**50S ribosomal protein L10 chloroplastic (LOC100274533), Zea mays**

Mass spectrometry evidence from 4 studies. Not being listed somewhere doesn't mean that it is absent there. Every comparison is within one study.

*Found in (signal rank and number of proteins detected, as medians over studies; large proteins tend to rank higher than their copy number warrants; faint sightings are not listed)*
leaf (Zea mays with Bipolaris maydis): rank 300 of 680 (1 study)
leaf: rank 570 of 1500 (3 studies, 480 to 590)

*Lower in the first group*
low nitrogen (10% N) vs high nitrogen (100% N), in leaves of popcorn inbred line P2 (high nitrogen use efficiency) at V6 stage: 2.4× (n=3)
PEG osmotic stress vs control in tolerant line, in leaves of popcorn maize seedlings of the osmotic-tolerant inbred line 1824-2: 1.9× (n=3)
PEG osmotic stress vs control in sensitive line, in leaves of popcorn maize seedlings of the osmotic-sensitive inbred line 1877-3: 8.7× (n=3)